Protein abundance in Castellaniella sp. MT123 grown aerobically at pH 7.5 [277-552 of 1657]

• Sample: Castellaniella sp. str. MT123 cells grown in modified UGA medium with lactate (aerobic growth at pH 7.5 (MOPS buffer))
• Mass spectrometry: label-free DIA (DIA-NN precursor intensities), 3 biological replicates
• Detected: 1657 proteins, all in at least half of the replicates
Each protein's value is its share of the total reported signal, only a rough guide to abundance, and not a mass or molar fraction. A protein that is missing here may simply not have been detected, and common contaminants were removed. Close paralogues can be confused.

rank	gene name	name	share (%)
277	GFF2256	N utilization substance protein B	0.089
278	GFF301	Cysteine synthase B	0.089
279	GFF1683	Multidrug efflux pump subunit AcrA	0.088
280	GFF1781	50S ribosomal protein L20	0.087
281	GFF297	Electron transfer flavoprotein subunit alpha	0.087
282	GFF776	Fumarate hydratase class I, anaerobic	0.087
283	GFF2521	putative GTP-binding protein YjiA	0.087
284	GFF2518	ATP-dependent protease ATPase subunit HslU	0.086
285	GFF2520	RNA polymerase-binding transcription factor DksA	0.085
286	GFF2882	30S ribosomal protein S17	0.084
287	GFF1388	Cyclopropane mycolic acid synthase 1	0.084
288	GFF303	ADP-L-glycero-D-manno-heptose-6-epimerase	0.084
289	GFF1879	Isoleucine--tRNA ligase	0.084
290	GFF2110	Serine-pyruvate aminotransferase	0.083
291	GFF2380	Glutamate-1-semialdehyde 2,1-aminomutase	0.082
292	GFF662	Leu/Ile/Val-binding protein	0.082
293	GFF647	Phosphoribosylformylglycinamidine cyclo-ligase	0.082
294	GFF472	Branched-chain-amino-acid aminotransferase	0.082
295	GFF940	Protein-L-isoaspartate O-methyltransferase	0.081
296	GFF2764	Delta-aminolevulinic acid dehydratase	0.081
297	GFF1893	ATP-dependent Clp protease ATP-binding subunit ClpA	0.081
298	GFF93	TRAP-T-associated universal stress protein TeaD	0.08
299	GFF2154	30S ribosomal protein S21	0.08
300	GFF2894	30S ribosomal protein S14	0.079
301	GFF3003	30S ribosomal protein S18	0.079
302	GFF1982	Iron uptake protein A1	0.079
303	GFF2945	putative D,D-dipeptide-binding periplasmic protein DdpA	0.079
304	GFF2091	Putative thioredoxin 2	0.079
305	GFF2693	DNA topoisomerase 3	0.079
306	GFF1275	CRISPR-associated protein Csy3	0.078
307	GFF2097	Long-chain-fatty-acid--CoA ligase	0.078
308	GFF766	Cytochrome c-552	0.078
309	GFF2470	Cyanophycin synthetase	0.078
310	GFF517	Energy-dependent translational throttle protein EttA	0.077
311	GFF2406	Glutamyl-tRNA(Gln) amidotransferase subunit A	0.077
312	GFF2780	Single-stranded DNA-binding protein	0.077
313	GFF558	3-oxoacyl-[acyl-carrier-protein] synthase 2	0.077
314	GFF2991	DNA polymerase I	0.076
315	GFF1385	Leucine--tRNA ligase	0.076
316	GFF1770	FeS cluster assembly protein SufD	0.076
317	GFF853	Glutaredoxin 4	0.076
318	GFF2921	Histidinol dehydrogenase	0.076
319	GFF562	3-oxoacyl-[acyl-carrier-protein] synthase 3	0.075
320	GFF1695	3-isopropylmalate dehydratase large subunit 1	0.075
321	GFF2880	50S ribosomal protein L16	0.075
322	GFF1146	Phosphoglucosamine mutase	0.075
323	GFF468	CinA-like protein	0.075
324	GFF1105	hypothetical protein	0.074
325	GFF2356	Glutamate--tRNA ligase	0.073
326	GFF2538	Glutathione-binding protein GsiB	0.073
327	GFF2491	Cytochrome c oxidase subunit 2	0.073
328	GFF693	General stress protein 18	0.073
329	GFF2431	N,N'-diacetyllegionaminic acid synthase	0.073
330	GFF2209	Purine-binding protein	0.072
331	GFF1382	Gamma-glutamyl phosphate reductase	0.072
332	GFF187	Oxygen-independent coproporphyrinogen III oxidase	0.072
333	GFF1771	putative ATP-dependent transporter SufC	0.072
334	GFF261	Cbb3-type cytochrome c oxidase subunit CcoP	0.071
335	GFF1673	Oligopeptidase A	0.071
336	GFF1643	Phosphoenolpyruvate synthase regulatory protein	0.071
337	GFF864	Bifunctional enzyme CysN/CysC	0.07
338	GFF1625	Sulfate-binding protein	0.07
339	GFF2905	30S ribosomal protein S11	0.07
340	GFF130	Thioredoxin 1	0.07
341	GFF996	hypothetical protein	0.07
342	GFF125	sn-glycerol-3-phosphate-binding periplasmic protein UgpB	0.069
343	GFF64	Chemotaxis protein CheW	0.069
344	GFF3034	Amino-acid acetyltransferase	0.069
345	GFF901	Osmotically-inducible protein Y	0.068
346	GFF1133	Transaldolase B	0.068
347	GFF2155	Xanthine phosphoribosyltransferase	0.068
348	GFF1067	D-3-phosphoglycerate dehydrogenase	0.068
349	GFF249	putative GST-like protein YibF	0.068
350	GFF2343	Tyrosine--tRNA ligase	0.068
351	GFF738	Beta-barrel assembly-enhancing protease	0.068
352	GFF2772	Penicillin-binding protein 1A	0.067
353	GFF3030	Phosphate-specific transport system accessory protein PhoU	0.067
354	GFF1656	Ribosome-recycling factor	0.066
355	GFF1895	Cold shock-like protein CspD	0.066
356	GFF673	Methionine--tRNA ligase	0.066
357	GFF1128	Nucleoid-associated protein YbaB	0.066
358	GFF2085	Murein hydrolase activator NlpD	0.066
359	GFF3060	tRNA modification GTPase MnmE	0.065
360	GFF2717	2-isopropylmalate synthase	0.065
361	GFF2981	GTP-binding protein TypA/BipA	0.065
362	GFF253	putative FAD-linked oxidoreductase	0.065
363	GFF1848	Lysine--tRNA ligase	0.065
364	GFF1387	50S ribosomal protein L28	0.065
365	GFF2715	hypothetical protein	0.065
366	GFF930	D-alanine aminotransferase	0.065
367	GFF1456	Acetolactate synthase isozyme 3 small subunit	0.064
368	GFF604	Transcriptional regulatory protein OmpR	0.064
369	GFF2348	N-acetyl-gamma-glutamyl-phosphate reductase	0.064
370	GFF2387	50S ribosomal protein L21	0.064
371	GFF1561	Spermidine/putrescine-binding periplasmic protein	0.064
372	GFF1981	Ferredoxin--NADP reductase	0.063
373	GFF810	Cell division protein FtsZ	0.063
374	GFF2178	Fructose-1,6-bisphosphatase class 1	0.063
375	GFF2350	50S ribosomal protein L13	0.063
376	GFF532	HTH-type transcriptional regulator CysB	0.063
377	GFF2504	D-alanyl-D-alanine carboxypeptidase DacC	0.063
378	GFF936	hypothetical protein	0.063
379	GFF63	Methyl-accepting chemotaxis protein IV	0.062
380	GFF573	Tryptophan synthase beta chain	0.062
381	GFF1588	Outer membrane protein assembly factor BamD	0.062
382	GFF811	Cell division protein FtsA	0.062
383	GFF2984	Catalase	0.061
384	GFF1980	RutC family protein	0.061
385	GFF2566	D-serine dehydratase	0.061
386	GFF2006	hypothetical protein	0.061
387	GFF2053	hypothetical protein	0.06
388	GFF339	Chromate reductase	0.06
389	GFF2881	50S ribosomal protein L29	0.06
390	GFF219	Ribonuclease R	0.059
391	GFF1544	2-methylisocitrate lyase	0.059
392	GFF894	2,3-bisphosphoglycerate-dependent phosphoglycerate mutase	0.059
393	GFF1996	3-oxoacyl-[acyl-carrier-protein] synthase 1	0.059
394	GFF3024	Spermidine-binding periplasmic protein SpuE	0.058
395	GFF819	UDP-N-acetylmuramoyl-L-alanyl-D-glutamate--2,6-di aminopimelate ligase	0.058
396	GFF1635	3-hydroxyisobutyrate dehydrogenase	0.058
397	GFF2281	hypothetical protein	0.057
398	GFF1905	putative oxidoreductase	0.057
399	GFF767	hypothetical protein	0.057
400	GFF2157	ATP phosphoribosyltransferase regulatory subunit	0.057
401	GFF735	Ribose-phosphate pyrophosphokinase	0.056
402	GFF488	Glutamine--tRNA ligase	0.056
403	GFF1346	Acetyl-coenzyme A synthetase	0.056
404	GFF2917	Imidazole glycerol phosphate synthase subunit HisF	0.056
405	GFF2303	ATP synthase subunit a	0.056
406	GFF501	3-methylmercaptopropionyl-CoA dehydrogenase	0.056
407	GFF2292	Anthranilate phosphoribosyltransferase	0.056
408	GFF667	Biodegradative arginine decarboxylase	0.056
409	GFF740	2-iminobutanoate/2-iminopropanoate deaminase	0.056
410	GFF564	50S ribosomal protein L32	0.056
411	GFF2899	50S ribosomal protein L30	0.056
412	GFF2261	Phosphopantetheine adenylyltransferase	0.055
413	GFF2766	Cytochrome c4	0.055
414	GFF1693	3-isopropylmalate dehydrogenase	0.055
415	GFF581	High-affinity branched-chain amino acid transport ATP-binding protein LivF	0.055
416	GFF695	S-(hydroxymethyl)glutathione dehydrogenase	0.055
417	GFF2407	Aspartyl/glutamyl-tRNA(Asn/Gln) amidotransferase subunit B	0.055
418	GFF1718	Inorganic pyrophosphatase	0.054
419	GFF1070	Respiratory nitrate reductase 1 beta chain	0.054
420	GFF251	Lactate utilization protein A	0.054
421	GFF1126	Phosphoglycerate kinase	0.054
422	GFF1237	Alkylmercury lyase	0.054
423	GFF2877	30S ribosomal protein S19	0.054
424	GFF2770	Diaminopimelate decarboxylase	0.053
425	GFF1694	3-isopropylmalate dehydratase small subunit 1	0.053
426	GFF2596	2,5-diketo-D-gluconic acid reductase A	0.053
427	GFF2890	RNase E specificity factor CsrD	0.053
428	GFF1293	Acetyl-coenzyme A carboxylase carboxyl transferase subunit alpha	0.052
429	GFF1599	Ribonucleoside-diphosphate reductase 1 subunit alpha	0.052
430	GFF2287	Anthranilate synthase component 1	0.052
431	GFF2942	3-ketoacyl-CoA thiolase	0.052
432	GFF330	Serine--tRNA ligase	0.052
433	GFF3059	Membrane protein insertase YidC	0.051
434	GFF813	D-alanine--D-alanine ligase B	0.051
435	GFF942	Thiazole synthase	0.051
436	GFF1134	Carbamoyl-phosphate synthase small chain	0.051
437	GFF379	Protein GrpE	0.051
438	GFF847	hypothetical protein	0.051
439	GFF1762	ATP-dependent RNA helicase DbpA	0.051
440	GFF1953	Quinolinate synthase A	0.051
441	GFF2080	Nitrogen regulatory protein P-II	0.05
442	GFF899	Acetylglutamate kinase	0.05
443	GFF2267	NAD(P) transhydrogenase subunit beta	0.05
444	GFF2965	ATP-dependent RNA helicase DbpA	0.05
445	GFF2179	Quinone oxidoreductase 1	0.05
446	GFF2163		0.05
447	GFF1369	Aminopeptidase YpdF	0.05
448	GFF1657	Uridylate kinase	0.049
449	GFF768	Cbb3-type cytochrome c oxidase subunit CcoN1	0.049
450	GFF1681	Outer membrane protein OprM	0.049
451	GFF1300	hypothetical protein	0.049
452	GFF730	Ribosome-binding ATPase YchF	0.049
453	GFF1511	Solute-binding protein	0.049
454	GFF599	Cell division protein ZipA	0.049
455	GFF6	hypothetical protein	0.048
456	GFF390	N-ethylmaleimide reductase	0.048
457	GFF2166	Histidine--tRNA ligase	0.048
458	GFF957	Pantothenate synthetase	0.048
459	GFF688	Signal recognition particle protein	0.048
460	GFF2276	Thiopurine S-methyltransferase	0.048
461	GFF1691	hypothetical protein	0.047
462	GFF2366	Biotin carboxyl carrier protein of acetyl-CoA carboxylase	0.047
463	GFF263	hypothetical protein	0.047
464	GFF982	Carbonic anhydrase 1	0.047
465	GFF1908	Ornithine carbamoyltransferase 1, phaseolotoxin-sensitive	0.047
466	GFF1193	Threonylcarbamoyl-AMP synthase	0.046
467	GFF1997	3-hydroxydecanoyl-[acyl-carrier-protein] dehydratase	0.046
468	GFF1967	Lipopolysaccharide export system ATP-binding protein LptB	0.046
469	GFF1395	50S ribosomal protein L31 type B	0.046
470	GFF2867	HTH-type transcriptional regulator KipR	0.046
471	GFF1734	Aspartate carbamoyltransferase	0.046
472	GFF1400	hypothetical protein	0.046
473	GFF128	DNA topoisomerase 4 subunit A	0.045
474	GFF572	Tryptophan synthase alpha chain	0.045
475	GFF561	Malonyl CoA-acyl carrier protein transacylase	0.045
476	GFF1538	hypothetical protein	0.045
477	GFF2342	hypothetical protein	0.045
478	GFF2293	Indole-3-glycerol phosphate synthase	0.045
479	GFF385	Outer membrane protein assembly factor BamE	0.044
480	GFF978	D-malate dehydrogenase [decarboxylating]	0.044
481	GFF2263	hypothetical protein	0.044
482	GFF1769	Cysteine desulfurase SufS	0.044
483	GFF1148	Exopolyphosphatase	0.044
484	GFF1663	Amidophosphoribosyltransferase	0.044
485	GFF775	Citrate lyase subunit beta-like protein	0.044
486	GFF2640	hypothetical protein	0.044
487	GFF1792	Glutathione synthetase	0.044
488	GFF863	Sulfate adenylyltransferase subunit 2	0.043
489	GFF61	Chemotaxis response regulator protein-glutamate methylesterase	0.043
490	GFF60	Chemotaxis protein CheY	0.043
491	GFF1600	Ribonucleoside-diphosphate reductase 1 subunit beta	0.043
492	GFF2093	putative ABC transporter ATP-binding protein YbiT	0.043
493	GFF1720	Putative uroporphyrinogen-III C-methyltransferase	0.043
494	GFF1586	30S ribosomal protein S1	0.043
495	GFF1871	Aliphatic sulfonates import ATP-binding protein SsuB	0.043
496	GFF1793	Translation initiation factor IF-3	0.042
497	GFF1558	Tryptophan--tRNA ligase	0.042
498	GFF491	Cell division topological specificity factor	0.042
499	GFF1623	NADP-dependent 3-hydroxy acid dehydrogenase YdfG	0.042
500	GFF922	putative FAD-linked oxidoreductase	0.042
501	GFF260	Putative electron transport protein YccM	0.042
502	GFF1150	Phosphate-binding protein PstS	0.042
503	GFF2165	hypothetical protein	0.042
504	GFF304	D-beta-D-heptose 7-phosphate kinase	0.041
505	GFF1797	Chemotaxis protein CheV	0.041
506	GFF522	UvrABC system protein A	0.041
507	GFF580	Daunorubicin/doxorubicin resistance ATP-binding protein DrrA	0.041
508	GFF1450	Long-chain-fatty-acid--CoA ligase	0.041
509	GFF1291	Cysteine--tRNA ligase	0.041
510	GFF2636	Organic hydroperoxide resistance protein OhrA	0.041
511	GFF2732	Bacterioferritin	0.041
512	GFF2927	putative phospholipid-binding protein MlaC	0.041
513	GFF56	Flagellar biosynthesis protein FlhF	0.041
514	GFF2362	Adenosine kinase	0.041
515	GFF1964	Glycerate dehydrogenase	0.041
516	GFF2975	Ribosomal large subunit pseudouridine synthase B	0.041
517	GFF795	Methionine import ATP-binding protein MetN	0.04
518	GFF1109	D-alanyl-D-alanine carboxypeptidase	0.04
519	GFF2161	RNA-binding protein Hfq	0.04
520	GFF2361	Outer membrane lipoprotein SlyB	0.04
521	GFF1733	Recombination-associated protein RdgC	0.04
522	GFF886	Ribosomal protein S12 methylthiotransferase RimO	0.04
523	GFF560	3-oxoacyl-[acyl-carrier-protein] reductase FabG	0.04
524	GFF1003	Dihydroxy-acid dehydratase	0.04
525	GFF907	HPr kinase/phosphorylase	0.04
526	GFF129	DNA topoisomerase 4 subunit B	0.04
527	GFF1682	Toluene efflux pump membrane transporter TtgB	0.04
528	GFF842	Aryl-alcohol dehydrogenase	0.039
529	GFF1907	30S ribosomal protein S20	0.039
530	GFF2677	L-glyceraldehyde 3-phosphate reductase	0.039
531	GFF656	Aminomethyltransferase	0.039
532	GFF606	Alkyl hydroperoxide reductase subunit C	0.039
533	GFF967	CTP pyrophosphohydrolase	0.039
534	GFF714	Magnesium-transporting ATPase, P-type 1	0.039
535	GFF1955	L-aspartate oxidase	0.038
536	GFF1847	Peptide chain release factor RF2	0.038
537	GFF471	ATP-dependent RNA helicase RhlE	0.038
538	GFF1066	Hercynine oxygenase	0.038
539	GFF1145	Dihydropteroate synthase	0.038
540	GFF943	hypothetical protein	0.038
541	GFF2920	Histidine biosynthesis bifunctional protein HisB	0.038
542	GFF2922	ATP phosphoribosyltransferase	0.037
543	GFF778	Glycine--tRNA ligase alpha subunit	0.037
544	GFF2357	hypothetical protein	0.037
545	GFF250	tRNA-specific 2-thiouridylase MnmA	0.037
546	GFF3091	hypothetical protein	0.037
547	GFF1680	Pyridoxine 5'-phosphate synthase	0.036
548	GFF2169	Dual-specificity RNA methyltransferase RlmN	0.036
549	GFF194	hypothetical protein	0.036
550	GFF2963	putative type I restriction enzymeP M protein	0.036
551	GFF637	NADH-quinone oxidoreductase subunit B	0.036
552	GFF313	Phosphoserine aminotransferase	0.036